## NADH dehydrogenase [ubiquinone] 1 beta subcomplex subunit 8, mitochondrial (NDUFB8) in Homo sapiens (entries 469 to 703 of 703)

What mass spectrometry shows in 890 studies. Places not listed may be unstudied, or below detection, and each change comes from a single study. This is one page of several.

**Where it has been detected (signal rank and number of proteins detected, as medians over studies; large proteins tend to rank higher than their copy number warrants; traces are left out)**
SK-MEL-2 cells: rank 4500 of 8000 (1 study)
EOL-1 cells: rank 3800 of 5900 (1 study)
bronchial epithelial cells (Homo sapiens with Severe acute respiratory syndrome coronavirus 2): rank 3700 of 5400 (1 study)
U937 cells: rank 4400 of 7300 (1 study)
renal proximal tubular epithelial cells: rank 4500 of 7500 (1 study)
A549-ACE2 cells (Homo sapiens with Severe acute respiratory syndrome-related coronavirus): rank 3900 of 5700 (1 study)
K029A cells: rank 4200 of 6600 (1 study)
BLM cells: rank 4600 of 7700 (1 study)
Flp-In T-REx 293 cells: rank 4700 of 8300 (1 study)
OECM-1 cells: rank 4200 of 6700 (1 study)
urothelial cells: rank 4500 of 7500 (1 study)
A431 cells: rank 4600 of 7900 (3 studies, 1700 to 4900)
Hep3B2.1-7 cells: rank 4200 of 6600 (1 study)
luminal progenitor cells: rank 4000 of 5800 (1 study)
MDA-MB-468 cells: rank 4300 of 6700 (3 studies, 2700 to 4900)
A-498 cells: rank 4600 of 7400 (1 study)
ME-1 cells: rank 4000 of 5800 (1 study)
renal proximal tubular epithelial cells (Homo sapiens with BK polyomavirus): rank 4600 of 7500 (1 study)
urothelial cells (Homo sapiens with BK polyomavirus): rank 4600 of 7500 (1 study)
kidney tubular epithelial cells: rank 5200 of 9200 (1 study)
RC-K8 cells: rank 4800 of 7800 (1 study)
embryoid bodies: rank 5300 of 9500 (1 study)
GP2d cells: rank 4300 of 6200 (1 study)
SK-MEL-147 cells: rank 4900 of 8000 (1 study)
fibroblasts (Homo sapiens with Murine respirovirus): rank 4700 of 7300 (1 study)
SNU-423 cells: rank 4500 of 6600 (1 study)
NCI-H1975 cells: rank 5000 of 7900 (1 study)
KCNR cells: rank 5200 of 8700 (1 study)
1BR3-hTERT cells: rank 4900 of 7400 (1 study)
MAST109 cells: rank 5600 of 8700 (1 study)
foreskin fibroblasts: rank 5700 of 9000 (1 study)
NCI-H929 cells: rank 5500 of 8500 (1 study)
JJN-3 cells: rank 5600 of 8400 (1 study)
Flp-In 293 cells: rank 5300 of 7700 (1 study)
OCI-Ly1 cells: rank 5500 of 7900 (1 study)
LPS141 cells: rank 5700 of 8200 (1 study)
KYSE-270 cells: rank 5800 of 8300 (1 study)
Mast97 cells: rank 6100 of 8700 (1 study)

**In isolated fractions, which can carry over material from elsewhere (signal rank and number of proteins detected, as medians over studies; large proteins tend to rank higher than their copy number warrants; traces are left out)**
Jurkat cells, SMA-resistant membranes: rank 43 of 1500 (1 study)
P493-6 cells, membranes: rank 110 of 2700 (1 study)
HEK293T cells, mitochondria: rank 240 of 2800 (3 studies, 85 to 480)
HCT116 cells, mitochondria: rank 200 of 1900 (2 studies, 200 to 210)
substantia nigra, synaptosomes: rank 170 of 1100 (1 study)
HEK293 cells, mitochondria: rank 370 of 4800 (4 studies, 240 to 540)
induced pluripotent stem cells, mitochondria-enriched membranes: rank 310 of 3300 (1 study)
SK-N-AS cells, plasma membrane: rank 360 of 4400 (1 study)
skeletal muscle, mitochondria-enriched fraction: rank 210 of 1100 (1 study)
U2OS cells, mitochondrial membranes: rank 410 of 3600 (1 study)
SK-N-BE(2)-C cells, plasma membrane: rank 520 of 4900 (1 study)
K562 cells, mitochondria: rank 420 of 3100 (1 study)
retina, RIPA buffer extract: rank 500 of 4600 (1 study)
myeloma plasma cells, cell surface: rank 360 of 2000 (1 study)
KG-1a cells, SMA-resistant membranes: rank 420 of 2700 (1 study)
MDA-MB-231 cells, membranes: rank 550 of 4300 (1 study)
U2OS cells, mitochondria-enriched membranes: rank 530 of 3900 (1 study)
angular gyrus, sarkosyl-insoluble fraction: rank 760 of 7500 (1 study)
kidney tubulointerstitium, cellular fraction: rank 440 of 2000 (1 study)
brain white matter, myelin: rank 670 of 4600 (1 study)
K562 cells, mitochondria insoluble fraction: rank 520 of 2700 (1 study)
NLF cells, plasma membrane: rank 670 of 4300 (1 study)
HEK293 cells, exported nanoparticle-condensate complexes: rank 530 of 2500 (1 study)
retinal pigment epithelium, mitochondria-enriched fraction: rank 700 of 4100 (1 study)
SH-SY5Y cells, cell surface: rank 540 of 2300 (1 study)
neuroblastoma xenograft, plasma membrane: rank 750 of 4300 (1 study)
glomerulus, cellular fraction: rank 570 of 2300 (1 study)
fibroblasts, mitochondria-enriched membranes: rank 700 of 3100 (1 study)
NCI-H358 tumoroids, extracellular matrix extract: rank 650 of 2500 (1 study)
cerebral cortex, microvessels: rank 1100 of 6100 (1 study)
AMO-1 cells, cell surface: rank 810 of 3400 (1 study)
SH-SY5Y cells, plasma membrane: rank 960 of 4600 (1 study)
IMR-5 cells, plasma membrane: rank 980 of 4500 (1 study)
HAP1 cells, mitochondria: rank 770 of 2700 (1 study)
HEK293F cells, microsomes: rank 930 of 3500 (1 study)
MDA-MB-231 cells, nucleus: rank 1100 of 4600 (1 study)
Kelly cells, plasma membrane: rank 930 of 3400 (1 study)
NB-EBC1 cells, plasma membrane: rank 1200 of 5000 (1 study)
iPSC-derived cardiac fibroblast matrix, decellularized extracellular matrix: rank 1300 of 5700 (1 study)
cerebral cortex, synaptoneurosomes: rank 1500 of 5400 (1 study)
engineered vascular tissue, soluble extract: rank 2000 of 8100 (1 study)

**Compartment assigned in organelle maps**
mitochondrion: U2OS cells, NCI-H1975 cells, NCI-H2009 cells, NCI-H727 cells, Flp-In 293 cells, MRC-5 cells, fibroblasts, HFFF2 cells, liver, HEK293 cells, SGBS adipocytes, THP-1 cells, iPSC-CMs, A549 cells

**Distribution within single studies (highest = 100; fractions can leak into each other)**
SK-BR-3 cells 100, LCC2 cells 84, MCF7 cells 75, BT-549 cells 62, down to HCC1937 cells 42
hepatocytes 100, Kupffer cells 39, liver sinusoidal endothelial cells 28, hepatic stellate cells 20
HL-60 cells 100, MOLM-13 cells 81, MV4-11 cells 71, OCI-AML5 cells 67, down to U-937 cells 24
fractions of trophectoderm stem cells: nanovesicles 100, whole 24
CAL-33 cells 100, HEK293T cells 71, SK-N-AS cells 60, Jurkat cells 49
HepG2 cells 100, SNU-387 cells 75, PLC/PRF/5 cells 59, HuH-1 cells 54, down to SNU-182 cells 32
K562 cells 100, NCI-H2030 cells 86, MCF7 cells 82, SK-MEL-2 cells 71, down to Jurkat cells 31
HepG2 cells 100, SNU-387 cells 74, PLC/PRF/5 cells 59, HuH-1 cells 54, down to PH5CH-LTm cells 28
OVSAHO cells 100, A2780 cells 87, JHOC-5 cells 84, CaOV3 cells 70, down to KURAMOCHI cells 45
MCF10A cells 100, BT-549 cells 36, MDA-MB-231 cells 14
fractions of MDA-MB-231 cells: blebbisomes 100, motile vesicles 98, large extracellular vesicles 48, small extracellular vesicles 1

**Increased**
6 Gy irradiation (48 h) vs untreated, in PBRM1 knockout cells — human 1BR3-hTERT immortalized fibroblasts — 1.4× (n=2)
thalidomide-degrader-resistant vs parental — human A1847 ovarian cancer cells — 1.7× (n=4)
gemcitabine (20 nM, 24 h) vs untreated — human A375 melanoma cells — 1.5× (n=3)
PR8 wild-type influenza A virus infection vs mock — human A549 cells — 1.6× (n=6)
osteogenic induction for 14 days vs growth medium (day 0), mock control cells — human ASC/TERT1 adipose-derived mesenchymal stem cells carrying an empty vector — 2.8× (n=3)
adipogenic differentiation (14 days) vs undifferentiated — human bone marrow-derived mesenchymal stromal cells expanded in culture — 1.8× (n=5)
DZNep vs vehicle, SARS-CoV infected — primary normal human bronchial epithelial cells (NHBE) grown in culture — 1.7× (n=6)
cortical organoids (BrainPhys medium) vs undifferentiated iPSCs — 10-week cortical organoids differentiated from human induced pluripotent stem cells vs human induced pluripotent stem cells (UCLiOO017-A-1 line) — 3.5× (n=3)
14 days of differentiation (PBS) vs undifferentiated — human neural stem cells differentiated in culture for 14 days vs human neural stem cells in culture — 1.6× (n=3)
HSV-1 infection 36 h vs 0 h — human gingival fibroblasts cultured in vitro — 1.7× (n=3)
HSV-1 infection 72 h vs 0 h — human gingival fibroblasts cultured in vitro — 2× (n=3)
YRDC knockdown vs control knockdown, both in high threonine medium — human GSC456 glioblastoma stem cells — 1.8× (n=4)
alternative oxidase expression vs none, in COX6B1 knockout cells — human HEK293 cells — 6.4× (n=3, technical repeats)
AOX expression in COX6B1 knockout vs COX6B1 knockout — human HEK293 cells — 4.2× (n=3)
replicative senescent vs proliferative — NP-40-insoluble fraction of human IMR90 lung fibroblasts — 1.9× (n=4)
replicative senescent vs proliferative, both ATP-supplemented — NP-40-insoluble fraction of human IMR90 lung fibroblasts — 2.1× (n=4)
induced hepatocytes vs iPSCs, both control — induced hepatocytes differentiated from human iPSCs in culture vs human induced pluripotent stem cells — 1.5× (n=5)
Ngn2-induced neurons (18 days) vs hiPSCs — human hiPSC-derived Ngn2-induced neurons vs human hiPSCs — 2.2× (n=2)
day 6 vs day 0 of neuronal differentiation — H9 human embryonic stem cells differentiating into induced neurons by NGN2 induction — 1.8× (n=2)
day 8 vs day 0 of neuronal differentiation — H9 human embryonic stem cells differentiating into induced neurons by NGN2 induction — 2.3× (n=2)
day 10 vs day 0 of neuronal differentiation — H9 human embryonic stem cells differentiating into induced neurons by NGN2 induction — 2.4× (n=2)
day 12 vs day 0 of neuronal differentiation — H9 human embryonic stem cells differentiating into induced neurons by NGN2 induction — 2.8× (n=2)
9 days of differentiation vs undifferentiated iPSCs — human iPSC-derived NGN2-induced glial-free excitatory neurons (igNeurons) differentiated from iPSCs — 2× (n=3)
day 40 neurons vs undifferentiated iPSCs — human iPSC-derived NGN2-induced glial-free excitatory neurons (igNeurons) differentiated from iPSCs — 4× (n=3)
day 7 of neuronal induction vs undifferentiated iPSCs — human iPSC-derived cells carrying doxycycline-inducible NGN2, cultured feeder-free — 2× (n=3)
day 14 of neuronal induction vs undifferentiated iPSCs — human iPSC-derived cells carrying doxycycline-inducible NGN2, cultured feeder-free — 2.6× (n=3)
day 60 vs day 5 of maturation, wild type — human iPSC-derived cardiomyocytes — 4.2× (n=3)
day 5 vs day 0 of doxycycline-induced NGN3 differentiation — human NGN3-inducible iPSC-derived neurons (NGN3m line) differentiated in culture — 2.4× (n=3)
day 5 vs day 3 of doxycycline-induced NGN3 differentiation — human NGN3-inducible iPSC-derived neurons (NGN3m line) differentiated in culture — 2.1× (n=3)
day 7 of differentiation vs day 0 iPSCs — human Ff-I01 iPSCs differentiated into hepatocyte-like cells in 2D culture — 1.5× (n=3)
day 11 of differentiation vs day 0 iPSCs — human Ff-I01 iPSCs differentiated into hepatocyte-like cells in 2D culture — 1.6× (n=3)
day 13 of differentiation vs day 0 iPSCs — human Ff-I01 iPSCs differentiated into hepatocyte-like cells in 2D culture — 2.2× (n=3)
day 17 of differentiation vs day 0 iPSCs — human Ff-I01 iPSCs differentiated into hepatocyte-like cells in 2D culture — 3.8× (n=2)
day 21 of differentiation vs day 0 iPSCs — human Ff-I01 iPSCs differentiated into hepatocyte-like cells in 2D culture — 2.4× (n=3)
apical-out suspension culture vs Matrigel culture, both in differentiation medium for 6 days — human jejunal enteroids derived from adult stem cells — 1.5× (n=4)
chronic BRAF-inhibitor resistant vs parental, both DMSO-treated — human K029A melanoma cells — 1.4× (n=3)
PMA vs untreated, in SNORD127-inactivated cells — human K562 cells with SNORD127 gene inactivated — 2× (n=3)
PMA vs untreated, in SNORD98-inactivated cells — human K562 cells with SNORD98 gene inactivated — 2× (n=4)
PMA vs untreated, in SNORD91A-inactivated cells — human K562 cells with SNORD91A gene inactivated — 2× (n=4)
imatinib-resistant ImR vs parental K562, both drug-free — human K562 chronic myeloid leukemia cells and their imatinib-resistant derivative ImR — 1.6× (n=4)
differentiation day 2 (48 h) vs proliferating myoblasts (day -1) — immortalized human KM155C25 skeletal muscle satellite cells — 1.3× (n=3)
differentiation day 3 (72 h) vs proliferating myoblasts (day -1) — immortalized human KM155C25 skeletal muscle satellite cells — 1.3× (n=3)
differentiation day 4 (96 h) vs proliferating myoblasts (day -1) — immortalized human KM155C25 skeletal muscle satellite cells — 1.4× (n=3)
compound T (48 h) vs DMSO — human LNCaP cells — 1.5× (n=3)
palbociclib (7 days) vs DMSO, in serum-containing medium — human MDA-MB-231 breast cancer cells — 1.4× (n=2)
palbociclib (7 days) vs DMSO, serum-free medium for the last 24 h — human MDA-MB-231 breast cancer cells — 1.4× (n=3)
CAF-induced MDSC vs immature dendritic cells — monocyte-derived myeloid cells from healthy human blood donors — 1.8× (n=3)
ALKAL2 with lorlatinib vs ALKAL2 alone, 24 h — human NB1 neuroblastoma cells — 1.3× (n=2)
doxycycline-induced CDS2 knockout vs DMSO vehicle — human OMM2.5 uveal melanoma cells expressing Cas9 with a doxycycline-inducible CDS2 sgRNA — 1.3× (n=3)
5 uM brequinar (7 days) vs DMSO — human PaTu-8902 pancreatic cancer cells — 1.6× (n=3)
long-term zinc treatment vs untreated — human PC-3 prostate cancer cells — 1.5× (n=3)
miR-143 mimic vs scrambled control miRNA — primary human retinal endothelial cells — 1.5× (n=4)
10 µM TBBPA vs DMSO (8 days) — in vitro differentiated human SGBS adipocytes — 1.9× (n=4)
long-term endurance training vs untrained, in men — vastus lateralis skeletal muscle of adult men — 1.3× (n=9)
day 60 vs day 40 — intact dorsal forebrain-enriched telencephalic organoids grown from human H9 embryonic stem cells — 1.5× (n=3)
Semliki Forest virus infection vs mock — human THP-1 cells — 1.7× (n=4)
MVA infection (12 h) vs mock-infected (12 h) — PMA-differentiated human THP-1 macrophages — 1.4× (n=2)
PMA-differentiated M0 macrophages vs undifferentiated THP-1 monocytes — PMA-differentiated human THP-1 macrophages vs human THP-1 cells — 2× (n=3)
H-RAS G12V transformation vs hTERT/SV40 immortalized cells — human TIG-3 diploid fibroblast lines — 4.4× (n=4)
temozolomide for 6 days vs untreated — human U251 glioblastoma cells under continuous temozolomide treatment — 1.8× (n=5)

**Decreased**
PRDX6 knockdown vs control siRNA — human A549 lung carcinoma cells — 1.6× (n=3)
adrenocortical tumour vs normal adrenal tissue — adrenal gland tissue from children — 1.9× (n=32)
TGS1 knockdown vs control shRNA — human acute myeloid leukaemia cells — 1.6× (n=3)
Crohn's disease affected area vs control — ascending colon biopsies from pediatric patients — 3.5× (n=32)
ulcerative colitis affected area vs control — ascending colon biopsies from pediatric patients — 2.1× (n=30)
EBV infection (2 days) vs uninfected — primary B cells isolated from human peripheral blood and cultured — 1.5× (n=3)
EBV infection (4 days) vs uninfected — primary B cells isolated from human peripheral blood and cultured — 1.5× (n=3)
EBV infection (7 days) vs uninfected — primary B cells isolated from human peripheral blood and cultured — 1.4× (n=3)
EBV infection (14 days) vs uninfected — primary B cells isolated from human peripheral blood and cultured — 1.4× (n=3)
BT-549 triple-negative breast cancer cells vs non-tumorigenic MCF-10A cells — human BT-549 breast cancer cells vs human MCF-10A breast epithelial cells — 2.6× (n=9)
IMT1 (48 h) vs untreated — cultured human cancer cells — 2.4× (n=5)
IMT1 (96 h) vs untreated — cultured human cancer cells — 3.6× (n=5)
colon tumour vs non-tumour mucosa — extracellular vesicles isolated from the interstitium of human colon tissue — 1.8× (n=10)
primary colorectal cancer tumour vs normal colon tissue — formalin-fixed paraffin-embedded tissue from colorectal cancer patients — 1.8× (n=16)
colorectal cancer tumor vs adjacent normal tissue — colon tissue from colorectal cancer patients — 1.9× (n=45)
colorectal adenocarcinoma vs matched benign colonic mucosa — colorectal adenocarcinoma tissue of colorectal cancer patients vs colonic mucosa of colorectal cancer patients — 1.9× (n=15)
STOML2 knockout vs wild type — mitochondria isolated from cultured human cells — 1.6× (n=3)
GC7 vs untreated — human DU145 prostate cancer cells — 1.9× (n=3)
eosinophilic esophagitis vs healthy control — esophageal epithelial biopsies from adults — 1.7× (n=10)
Melissa officinalis extract (375 µg/ml, 48 h) vs vehicle control — human HCT116 colorectal carcinoma cells — 1.4× (n=3)
Barth syndrome vs non-failing donors — left ventricular heart tissue of humans — 3.5× (n=13)
GTPBP8 knockout vs wild type — mitochondria isolated from human HEK293 cells — 10× (n=3)
MFN2 knockout vs wild type — human HEK293 cells — 1.5× (n=5)
COX6B1 knockout vs wild type — human HEK293 cells — 6.1× (n=3)
ATP5F1B knockout vs wild type — human HEK293 cells — 7.6× (n=3)
SDHA knockout vs control — human HEK293 cells — 3.5× (n=3)
doxycycline-induced SPG7 E409Q vs uninduced (DMSO) — human HEK cells with inducible His-tagged SPG7 — 1.8× (n=5)
CRISTA (SMIM26) knockout vs scramble control — mitochondria isolated from human HEK293T cells — 2× (n=4)
DMAC1 knockout vs wild type — human HEK293T cells — quantified only in wild type (n=3)
FOXRED1 knockout vs wild type — human HEK293T cells — 2.3× (n=3)
NDUFA8 knockout vs wild type — human HEK293T cells — 2.7× (n=3)
NDUFAF4 knockout vs wild type — human HEK293T cells — 2.2× (n=3); this study has 4 more such comparisons
HNF4A DNA-binding domain deletion vs wild type, at day 16 — immature hepatocytes (day 16 of differentiation) derived from human embryonic stem cells — quantified only in Day 16 WT (n=4)
PRMT6 knockout vs none, both in JMJD5 knockout cells — human HepG2 cells — 1.6× (n=3)
elesclomol with CuCl2 vs vehicle (DMSO) — human HT-1080 fibrosarcoma cells — 1.4× (n=3)
25 µM mitragynine (24 h) vs DMSO vehicle — human HT-29 colorectal adenocarcinoma cells — 2× (n=5)
pro-fibrotic conditions (no bFGF, higher seeding density) vs control (bFGF) — decellularized extracellular matrix deposited by iPSC-derived cardiac fibroblasts — 3.1× (n=3)
MYLIP knockdown vs non-targeting control — lysosomes isolated by Lyso-IP from human K562 CRISPRi cells (total lysosomal extract) — 1.4× (n=3)
PUM2 siRNA vs non-targeting siRNA — human KGN granulosa tumor cells — 1.7× (n=3)
chromophobe renal cell carcinoma tumour vs adjacent healthy kidney tissue — adjacent non-tumour kidney tissue from patients with chromophobe renal cell carcinoma — 4.6× (n=10)
hepatocellular carcinoma tumor vs adjacent non-tumor tissue — liver tissue from patients with hepatocellular carcinoma — 3.6× (n=124)
liver metastasis vs normal adjacent colon mucosa — liver tissue of patients with metastatic colorectal cancer vs colon tissue of patients with metastatic colorectal cancer — 2.9× (n=4)
severe alcohol-related hepatitis vs healthy liver — RIPA-soluble protein fraction of human liver tissue — 1.5× (n=11)
CL1-5 cell line vs CL1-0 cell line — membrane proteins from human lung adenocarcinoma cell lines — 2.2× (n=3)
TR-57 (150 nM, 48 h) vs DMSO vehicle — human MDA-MB-231 triple-negative breast cancer cells — 4.6× (n=11)
MDA-MB-231 triple-negative breast cancer cells vs non-tumorigenic MCF-10A cells — human MDA-MB-231 breast cancer cells vs human MCF-10A breast epithelial cells — 7.4× (n=9)
formalin-fixed paraffin-embedded vs fresh frozen preservation — WHO grade I meningioma tumour tissue from patients — 1.6× (n=8)
BCL2 inhibitor (72 h) vs DMSO — human high-grade serous ovarian cancer cells — 1.8× (n=3)
pancreatic ductal adenocarcinoma vs normal — formalin-fixed paraffin-embedded pancreas tissue from people — 1.5× (n=9)
doxycycline-induced EWSR1-FLI1 knockdown vs untreated — human RD-ES Ewing sarcoma cells with doxycycline-inducible EWSR1-FLI1 shRNA — 1.5× (n=3)
48 h after enzymatic dissociation vs undissociated monolayer — human induced pluripotent stem cell-derived retinal pigment epithelium monolayers — 1.6× (n=3)
HFrEF with right ventricular dysfunction vs non-failing donor hearts — right ventricular myocardium of human hearts — 1.5× (n=10)
differentiation for 10 days vs undifferentiated, wild type — human SH-SY5Y neuroblastoma cells — 2.8× (n=3)
semantic dementia vs non-demented controls — laser-microdissected grey matter of temporal cortex from human post-mortem brain — 1.5× (n=22)
32 °C vs 37 °C in non-silencing control cells — human U-2 OS osteosarcoma cells — 1.8× (n=4)
32 °C vs 37 °C in CPSF6 knockdown cells — human U-2 OS osteosarcoma cells — 1.5× (n=4)
etoposide-resistant WERI-ETOR vs parental WERI-RB1 — human WERI-RB1 retinoblastoma cells — 1.7× (n=5)

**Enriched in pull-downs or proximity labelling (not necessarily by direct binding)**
COX4-Flag pull-down vs COA7 knockout control — anti-FLAG pull-downs from human cultured cells — 18× (n=3)
NDUFA9 pull-down vs mitochondrial-targeted control, empty vector, DMSO — streptavidin pull-downs of mitochondrial fractions from human cultured cells expressing TurboID (BF) fusions — 5.3× (n=3)
x-alk-IAA probe with UV vs without UV — neutravidin pull-downs of clicked probe-labeled proteins from human epithelial cancer cells — quantified only in x-alk-IAA UV (n=4)
COX4-FLAG pull-down vs untagged control — anti-FLAG pull-downs from human HEK293 cells — 3.1× (n=3)
anti-SSBP1 antibody vs control IgG — antibody-guided proximity-labeling pull-downs from human HEK293T cells — 47× (n=3)
anti-TOMM20 antibody vs control IgG — antibody-guided proximity-labeling pull-downs from human HEK293T cells — 28× (n=3)
NDUFAB1-FLAG pull-down vs wild-type control pull-down — anti-FLAG pull-downs from human HEK293T cells — 7× (n=3)
GPER1-APEX2 proximity labelling vs APEX2-NES control — streptavidin pull-downs of biotinylated proteins from human HEK293T cells transiently expressing APEX2 fusion proteins — 5× (n=3)
GPER1-APEX2 with estradiol vs APEX2-NES control — streptavidin pull-downs of biotinylated proteins from human HEK293T cells transiently expressing APEX2 fusion proteins — 5× (n=3)
Af1521 beads vs empty beads, with wild-type PARP14 expressed — Af1521 macrodomain pull-downs from human HEK293T cells expressing YFP-PARP14 vs empty control-bead pull-downs from human HEK293T cells expressing YFP-PARP14 — quantified only in WT Af1521 (n=5, technical repeats)
TurboID-TMEM120A vs TurboID-NES — streptavidin pull-downs from ER membrane fractions of human HEK293T cells treated with oleic acid — 9.5× (n=3)
mEGFP-SEC22B pull-down vs mEGFP alone pull-down — GFP-Trap pull-downs from lentivirally transduced human HUVECs — quantified only in SEC22B-GFP (n=3)
probe PP-2 vs parent compound without probe — biotin-neutravidin enrichments of photo-crosslinked, clicked proteins from human SJSA-1 osteosarcoma cells — quantified only in probe (n=4)

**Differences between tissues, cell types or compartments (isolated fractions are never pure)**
density fraction 7 (mitochondria-enriched EVs) vs fraction 4 (endo-lysosomal-enriched EVs) — extracellular vesicles isolated by density gradient from postmortem brain tissue of individuals with Alzheimer's disease — 8.7× higher (n=8)
density fraction 8 vs fraction 1 — extracellular vesicles isolated by density gradient from postmortem brain tissue of individuals with Alzheimer's disease — 18× higher (n=5)
membrane/organelle fraction vs cytosol, resting cells — Homo sapiens CD4+ T cells — 3.8× higher (n=3)
hepatic stellate cells vs hepatocytes — Homo sapiens — 4.6× lower (n=3)
HepG2 cells vs PH5CH hepatocytes — Homo sapiens — 2.4× higher (n=3)
KURAMOCHI vs OVSAHO cells — Homo sapiens — 2.1× lower (n=6)
KURAMOCHI vs CAOV3 cells — Homo sapiens — 1.5× lower (n=6)
liver sinusoidal endothelial cells vs hepatocytes — Homo sapiens — 3.6× lower (n=3)
MoVes vs small EVs — extracellular vesicles from human MDA-MB-231 breast cancer cells — 230× higher (n=3)
nucleus vs whole cell input — human neural stem cells — 1.7× lower (n=4)
PC3 vs 22RV1 cells, both vehicle controls in full medium — Homo sapiens — 3.5× lower (n=2)
skull vs vertebra — Homo sapiens — 1.6× higher (n=15)
extruded nanovesicles vs whole cell lysate — Homo sapiens trophectoderm stem cells — 3.3× higher (n=5)
white matter vs cortex in control brain — laser-microdissected formalin-fixed post-mortem human brain tissue — 2.2× lower (n=3)